# TBCB (Tubulin-folding cofactor B) in Homo sapiens (entries 1 to 272 of 1088)

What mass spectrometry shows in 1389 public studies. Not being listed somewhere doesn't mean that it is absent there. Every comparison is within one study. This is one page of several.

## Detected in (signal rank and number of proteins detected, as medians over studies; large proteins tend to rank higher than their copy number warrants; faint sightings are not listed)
brain organoids (Homo sapiens with Oropouche virus)  #130 of 5200 (1 study)
telencephalic organoids  #250 of 5900 (1 study)
iPSC-derived midbrain dopaminergic neurons  #280 of 6800 (2 studies, 230 to 320)
2-cell embryo  #270 of 6100 (1 study)
cortical plate  #180 of 2600 (1 study)
PANC-1 and stellate cell co-culture  #180 of 2200 (1 study)
double-positive cells  #290 of 5800 (1 study)
neurons  #290 of 5800 (1 study)
differentiated neurons  #220 of 3200 (1 study)
iPSC-derived dopaminergic neurons  #390 of 8800 (1 study)
germinal vesicle oocytes  #340 of 6000 (1 study)
H1688 cells  #210 of 2200 (1 study)
MD55A3 cells  #410 of 7700 (1 study)
induced neurons  #370 of 5900 (5 studies, 280 to 2400)
H1299 cells  #420 of 7300 (3 studies, 290 to 630)
lymphoma cell lines  #480 of 9100 (1 study)
neuroepithelial stem cells  #290 of 3200 (1 study)
medulloblastoma tumor  #460 of 8300 (1 study)
HEK293 Flp-In cells  #480 of 8400 (1 study)
MFM223 and MDA-MB-231 cells  #440 of 6900 (1 study)
A549 cells (Homo sapiens with Influenza A virus)  #440 of 7100 (4 studies, 300 to 2300)
anterior lens capsule  #400 of 5500 (1 study)
lung microvascular endothelial cells  #380 of 4600 (1 study)
GSC456 glioblastoma stem cells  #470 of 7000 (1 study)
CHME3 cells  #370 of 3800 (1 study)
embryoid bodies  #520 of 7200 (1 study)
exocrine pancreas parenchyma  #300 of 2500 (1 study)
BLM cells  #540 of 7700 (1 study)
medulloblastoma  #540 of 7700 (2 studies, 450 to 630)
duodenum  #240 of 1500 (1 study)
NCI-H2030 cells  #460 of 5600 (2 studies)
cortical neurons  #290 of 2200 (1 study)
NCI-H660 cells  #610 of 9500 (1 study)
pluripotent stem cell-derived neurons  #400 of 4100 (1 study)
frontal lobe  #350 of 3000 (1 study)
trophectoderm-like cells  #600 of 8600 (1 study)
differentiated neural progenitor cells  #500 of 5900 (1 study)
brainstem  #420 of 4000 (1 study)
Panc-1 cells  #490 of 5600 (8 studies, middle half 320 to 670)
cholangiocytes  #580 of 7500 (1 study)
neural stem cells  #620 of 8400 (2 studies, 350 to 900)
SK-MEL-147 cells  #610 of 8000 (1 study)
IMR-90 cells  #590 of 7500 (1 study)
mural thrombus  #290 of 1700 (1 study)
neural progenitor cells  #430 of 4000 (6 studies, 110 to 960)
OVSAHO cells  #490 of 5000 (1 study)
HEK293A cells  #470 of 4400 (1 study)
Flp-In T-REx 293 cells  #650 of 8300 (1 study)
A549 cells  #570 of 6200 (30 studies, middle half 450 to 920)
iPSC-derived astrocytes (Homo sapiens with JC polyomavirus)  #630 of 7600 (1 study)
T-REx-293 cells  #610 of 7100 (2 studies, 430 to 800)
VCaP cells  #580 of 6300 (2 studies, 470 to 680)
AC16 cells  #590 of 6500 (2 studies, 430 to 750)
A549 cells (Homo sapiens with Influenza B virus)  #540 of 5300 (1 study)
Flp-In 293 cells  #640 of 7700 (1 study)
iPSC-derived neuronal cells  #660 of 7600 (1 study)
1321N1 cells  #790 of 11000 (1 study)
T-ALL cells  #660 of 7500 (1 study)
RS4;11 cells  #580 of 5800 (1 study)
perirhinal cortex  #540 of 4900 (1 study)
entorhinal cortex  #530 of 4800 (1 study)
cortical organoids  #540 of 4800 (5 studies, 280 to 1100)
A549-ACE2 cells (Homo sapiens with Severe acute respiratory syndrome-related coronavirus)  #590 of 5700 (1 study)
UT-7 cells  #600 of 5900 (1 study)
lens  #240 of 880 (2 studies, 140 to 330)
LX-2 cells  #690 of 7300 (2 studies, 630 to 750)
Merkel cell carcinoma xenograft tumor (Homo sapiens with Mus musculus)  #840 of 11000 (1 study)
iPSC-derived neural cells  #750 of 8300 (1 study)
iPSC-derived midbrain progenitor cells  #670 of 6700 (1 study)
SK-MEL-239 cells  #560 of 4700 (1 study)
Ewing sarcoma cells  #720 of 7300 (1 study)
ERα-CALUX cells  #580 of 4700 (1 study)
CD8+ CAR-T cells  #680 of 6400 (1 study)
iPSC-derived cortical neurons  #630 of 5500 (2 studies, 330 to 940)
RD cells  #750 of 7700 (2 studies, 670 to 830)
aortic valve  #530 of 3800 (1 study)
astrocytes  #540 of 4000 (3 studies, 530 to 1700)
motor cortex  #480 of 3000 (1 study)
KMS-34 cells  #590 of 4700 (1 study)
luminal progenitor cells  #660 of 5800 (1 study)
CA1 region of hippocampus  #640 of 5300 (1 study)
mammary epithelial and breast cancer cell lines  #580 of 4300 (1 study)
KM12C cells  #730 of 6800 (1 study)
Jurkat cells  #670 of 5600 (19 studies, middle half 530 to 1000)
SET-2 cells  #690 of 5900 (1 study)
iPSC-derived neurons  #740 of 6800 (6 studies, 230 to 1900)
RMG-1 cells  #460 of 2500 (1 study)
ventricular zone  #460 of 2600 (1 study)
substantia nigra  #640 of 4800 (3 studies, 510 to 1000)
hippocampal graft (Homo sapiens with Mus musculus)  #800 of 7600 (1 study)
hippocampus  #590 of 4100 (4 studies, 580 to 740)
skin-derived mast cells  #590 of 4100 (1 study)
ChiPS4 cells  #570 of 3900 (1 study)
HMEC-1 cells  #540 of 3300 (1 study)
KM12SM cells  #760 of 6700 (1 study)
dorsolateral prefrontal cortex  #500 of 2800 (1 study)
SKOV3-IP1 cells  #740 of 6300 (1 study)
SaOS-2 cells  #780 of 7000 (1 study)
H9 embryonic stem cells  #640 of 4600 (1 study)
SH-SY5Y cells  #800 of 7100 (16 studies, middle half 540 to 1100)
MV4-11 cells  #760 of 6300 (6 studies, 370 to 2100)
mobilized peripheral blood CD34+ cells  #880 of 8300 (1 study)
LUHMES cells  #670 of 4700 (2 studies, 340 to 990)
KG-1 cells  #760 of 6000 (1 study)
OPM-2 cells  #880 of 8100 (1 study)
T cells  #600 of 3700 (7 studies, 270 to 1400)
A375R cells  #740 of 5600 (1 study)
SW480 and SW620 cells  #590 of 3700 (1 study)
mesangial cells  #820 of 6800 (1 study)
LP-1 cells  #890 of 8100 (1 study)
CD34+ hematopoietic stem/progenitor cells  #830 of 7000 (1 study)
olfactory bulb  #550 of 3000 (2 studies, 420 to 670)
LGG275 astrocytoma cells  #720 of 5300 (1 study)
TT cells  #900 of 8100 (1 study)
leukemic stem/progenitor cells  #880 of 7800 (1 study)
hESC-derived organoids  #850 of 7200 (1 study)
infrarenal aorta  #490 of 2300 (1 study)
HEK293 cells  #750 of 5500 (51 studies, middle half 510 to 980)
NB1 cells  #930 of 8300 (2 studies, 520 to 1300)
HMy2.C1R cells  #890 of 7700 (1 study)
patient-derived glioblastoma cells  #650 of 4100 (1 study)
COR-L24 cells  #950 of 8500 (1 study)
SEM cells  #930 of 8100 (1 study)
ReN-derived astrocytes  #500 of 2300 (1 study)
temporal cortex  #730 of 4800 (2 studies, 710 to 740)
Expi293F cells  #610 of 3400 (1 study)
KG-1a cells  #820 of 6000 (1 study)
A549 cells (Homo sapiens with Severe acute respiratory syndrome coronavirus 2)  #680 of 4100 (4 studies, 570 to 1300)
ME-1 cells  #820 of 5800 (1 study)
CD4+ CAR-T cells  #780 of 5100 (1 study)
GAMG cells  #920 of 7000 (2 studies, 820 to 1000)
EOL-1 cells  #840 of 5900 (1 study)
A549-ACE2 cells  #830 of 5700 (3 studies, 570 to 1200)
KURAMOCHI cells  #780 of 5100 (1 study)
cerebral organoids  #810 of 5400 (9 studies, middle half 650 to 1200)
iPSC-derived cardiac cells  #910 of 6800 (1 study)
femoral artery  #670 of 3600 (1 study)
pancreatic neuroendocrine neoplasm  #930 of 7000 (1 study)
OVCAR-8 cells  #880 of 6000 (3 studies, 810 to 1200)
blastocyst  #860 of 5800 (1 study)
subplate  #330 of 830 (1 study)
LPS141 cells  #930 of 6600 (1 study)
prostate tumor orthograft (Homo sapiens with Mus musculus)  #620 of 3000 (1 study)
HEL92.1.7 cells  #870 of 5800 (1 study)
myotubes  #670 of 3500 (2 studies, 410 to 940)
HEL cells  #850 of 5500 (1 study)
QBI-293 cells  #960 of 7000 (1 study)
SK-OV-3 cells  #770 of 4400 (4 studies, 650 to 1100)
middle temporal gyrus  #670 of 3200 (1 study)
soleus muscle  #800 of 4700 (2 studies, 470 to 1100)
Burkitt lymphoma tumor  #820 of 4900 (1 study)
BE(2)-C cells  #870 of 5400 (2 studies, 830 to 900)
KM12L4a cells  #880 of 5600 (1 study)
DU145 cells  #930 of 6200 (2 studies, 860 to 1000)
brain  #810 of 4700 (5 studies, 200 to 970)
peripheral blood mononuclear cells  #920 of 5900 (5 studies, 700 to 1000)
melanoma  #1000 of 7300 (3 studies, 410 to 1800)
dermal microvascular endothelial cells  #970 of 6700 (2 studies, 400 to 1600)
A1847 cells  #790 of 4400 (1 study)
Kasumi-1 cells  #800 of 4500 (3 studies, 800 to 850)
Purkinje cells  #700 of 3400 (1 study)
frontal cortex  #730 of 3700 (5 studies, 540 to 1500)
A549 cells (Homo sapiens with Human adenovirus C serotype 5)  #900 of 5600 (1 study)
SW480 cells  #990 of 6700 (8 studies, middle half 880 to 1700)
A549-ACE2 cells (Homo sapiens with Severe acute respiratory syndrome coronavirus 2)  #910 of 5700 (3 studies, 580 to 1000)
CD4+ T cells  #870 of 5200 (4 studies, 420 to 3800)
pluripotent stem cells  #910 of 5600 (1 study)
midbrain organoids  #800 of 4400 (2 studies, 270 to 1300)
EA.hy926 cells  #1100 of 7900 (2 studies)
glioblastoma  #710 of 3400 (8 studies, middle half 320 to 1500)
U1 cells (Homo sapiens with Human immunodeficiency virus 1)  #980 of 6400 (1 study)
PLB-985 cells  #940 of 5900 (1 study)
OCI-AML2 cells  #880 of 5200 (2 studies, 740 to 1000)
pancreatic cancer cell lines  #720 of 3500 (1 study)
OVCAR-3 cells  #1000 of 7300 (3 studies, 1000 to 2600)
sensorimotor cortex  #690 of 3200 (1 study)
mature monocyte-derived dendritic cells  #750 of 3800 (1 study)
hTERT RPE-1 cells  #1000 of 7100 (3 studies, 900 to 2900)
gingival fibroblasts (Homo sapiens with Human alphaherpesvirus 1)  #880 of 5200 (1 study)
WM-266-4 cells  #610 of 2500 (1 study)
UM-UC-3 cells  #790 of 4100 (2 studies, 580 to 1000)
pancreatic stellate cells  #640 of 2600 (2 studies, 370 to 900)
HAP1 cells  #1000 of 7000 (12 studies, middle half 900 to 1200)
MOLM-13 cells  #950 of 5800 (3 studies, 590 to 1100)
BEAS-2B cells  #890 of 5100 (2 studies, 650 to 1100)
SKM-1 cells  #960 of 6000 (1 study)
monocyte-derived mature dendritic cells  #780 of 3900 (1 study)
bronchoalveolar lavage fluid  #710 of 3200 (2 studies, 560 to 860)
monocytes  #670 of 2900 (4 studies, 220 to 1400)
induced pluripotent stem cells  #1000 of 7000 (20 studies, middle half 920 to 1400)
white matter  #560 of 2000 (6 studies, 380 to 1600)
SK-MEL-28 cells  #1000 of 7000 (2 studies, 930 to 1200)
HLE-B3 cells  #850 of 4600 (1 study)
PeTa cells  #760 of 3700 (1 study)
brain microvascular endothelial cells  #880 of 4900 (5 studies, 620 to 1100)
SK-N-SH cells (Homo sapiens with Severe acute respiratory syndrome coronavirus 2)  #860 of 4600 (1 study)
U251 cells  #930 of 5400 (3 studies, 700 to 990)
TEX cells  #1000 of 6800 (1 study)
LN-18 cells  #600 of 2300 (1 study)
A375 cells  #960 of 5800 (15 studies, middle half 840 to 1200)
U-87 MG cells  #1100 of 7400 (3 studies, 580 to 3400)
NCI-H23 cells  #940 of 5400 (2 studies, 480 to 1400)
AC16 cells (Homo sapiens with Severe acute respiratory syndrome coronavirus 2)  #840 of 4400 (1 study)
SD-1 cells  #970 of 5700 (1 study)
prostate cancer cells  #1100 of 7100 (3 studies, 1100 to 2800)
platelets  #760 of 3500 (5 studies, 430 to 1100)
differentiated SH-SY5Y cells  #470 of 1300 (1 study)
BJ-5ta cells  #1000 of 6400 (1 study)
neuroblastoma cells  #670 of 2700 (2 studies, 660 to 680)
metastatic pancreatic ductal adenocarcinoma tumor  #1100 of 7000 (1 study)
cerebral cortex  #880 of 4600 (6 studies, 260 to 1200)
mature monocyte-derived dendritic cells (Homo sapiens with human herpesvirus 1)  #800 of 3800 (1 study)
WaGa cells (Homo sapiens with Merkel cell polyomavirus)  #840 of 4200 (1 study)
high-grade glioma  #770 of 3500 (2 studies, 600 to 930)
aortic smooth muscle cells  #950 of 5300 (1 study)
OV81.2 cells  #1100 of 7200 (1 study)
U937 cells  #960 of 5400 (6 studies, 690 to 2500)
SK-HEP-1 cells  #790 of 3600 (1 study)
NCI-H1975 cells  #980 of 5500 (2 studies, 800 to 1100)
OCI-AML5 cells  #1000 of 5900 (1 study)
neural stem cell spheroids  #680 of 2600 (1 study)
placenta barrier model  #1100 of 7000 (1 study)
dorsal subventricular zone  #380 of 770 (1 study)
olfactory neuroepithelial cells  #730 of 2900 (1 study)
SCC13 cells  #900 of 4400 (1 study)
MEG-01 cells  #1200 of 7300 (2 studies)
HEK293T cells (Homo sapiens with Human immunodeficiency virus 1)  #380 of 800 (1 study)
Hs68 cells  #460 of 1200 (1 study)
SK-N-BE(2) cells  #1100 of 6600 (2 studies, 360 to 1800)
SNU-475 cells  #440 of 1000 (1 study)
cerebellum  #840 of 3700 (5 studies, 430 to 1100)
cultured cancer cells  #1300 of 8300 (1 study)
ML-2 cells  #1000 of 5800 (1 study)
blood platelets  #700 of 2600 (4 studies, 470 to 2200)
MM.1S cells  #1000 of 5600 (8 studies, middle half 870 to 1300)
amygdala  #570 of 1700 (1 study)
brainstem organoids  #760 of 3000 (1 study)
C3A cells  #820 of 3400 (1 study)
iPSC-derived myoblasts  #1100 of 5700 (1 study)
WI-38 cells  #700 of 2500 (1 study)
MOLT-4 cells  #1000 of 5600 (2 studies, 960 to 1100)
chronic lymphocytic leukemia cells  #860 of 3800 (3 studies, 650 to 1000)
mitral valve  #760 of 3000 (1 study)
RCC4 cells  #1100 of 6300 (1 study)
osteoblasts  #1200 of 7100 (1 study)
limbal epithelial stem cells  #900 of 4100 (1 study)
skin fibroblasts  #900 of 4100 (9 studies, middle half 570 to 960)
pancreatic cancer cells  #1200 of 7000 (2 studies, 1000 to 1400)
LS180 cells  #1500 of 11000 (1 study)
SIG-M5 cells  #1100 of 5800 (1 study)
breast  #1100 of 5900 (3 studies, 1000 to 2400)
neural retina  #410 of 810 (1 study)
lateral ganglionic eminence  #400 of 770 (1 study)
U2OS cells  #1000 of 5200 (18 studies, middle half 700 to 1500)
HEK293T cells (Homo sapiens with Severe acute respiratory syndrome coronavirus 2)  #1000 of 5200 (1 study)
ABC-1 cells  #840 of 3300 (1 study)
HT-29 cells  #1200 of 7100 (6 studies, 570 to 2500)
cerebellar white matter  #430 of 890 (1 study)
22Rv1 cells  #1000 of 5000 (8 studies, middle half 680 to 1300)
umbilical cord blood  #680 of 2200 (1 study)
CD8+ T cells  #670 of 2100 (3 studies, 560 to 1000)
iPSC-derived podocytes  #850 of 3400 (1 study)
pancreatic stroma  #660 of 2000 (1 study)
intermediate monocytes  #940 of 4100 (1 study)
BT-549 cells  #1100 of 5900 (4 studies, 530 to 1400)
SUM159PT cells  #1100 of 5600 (5 studies, 800 to 3200)
temporal lobe  #900 of 3800 (1 study)
dentate gyrus  #1000 of 4900 (1 study)
SK-N-SH cells  #850 of 3300 (1 study)
HUVEC-CS cells  #1100 of 5900 (1 study)
HEK293T cells  #1100 of 5100 (48 studies, middle half 790 to 1400)
HFF-1 cells (Homo sapiens with Monkeypox virus)  #820 of 3000 (1 study)